## CHMP1A Charged multivesicular body protein 1a in Equus caballus

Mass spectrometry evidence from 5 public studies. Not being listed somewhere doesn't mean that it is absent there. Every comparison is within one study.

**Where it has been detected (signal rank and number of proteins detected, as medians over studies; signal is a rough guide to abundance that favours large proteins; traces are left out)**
- right atrium  #1300 of 3000 (1 study)
- left ventricle  #1300 of 2700 (1 study)
- articular cartilage  #1500 of 3000 (1 study)
- superficial digital flexor tendon  #1900 of 4600 (1 study)
- left atrium  #1500 of 2800 (2 studies)
- common digital extensor tendon  #1800 of 3800 (1 study)
- deep digital flexor tendon  #1900 of 3900 (1 study)
- myofibroblasts  #2100 of 3200 (1 study)